Xenopus laevis LOC108715604 – Sterol carrier protein 2-like [A0A8J1KJD2]

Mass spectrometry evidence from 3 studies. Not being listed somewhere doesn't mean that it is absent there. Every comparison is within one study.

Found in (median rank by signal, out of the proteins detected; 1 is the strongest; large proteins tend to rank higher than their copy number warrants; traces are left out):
animal cap blastomeres	no. 300 of 740 (1 study)
oocytes	no. 1600 of 5100 (1 study)

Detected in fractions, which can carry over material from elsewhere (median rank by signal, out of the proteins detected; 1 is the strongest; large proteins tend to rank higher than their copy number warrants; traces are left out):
egg extract, sucrose gradient fraction	no. 310 of 2000 (1 study)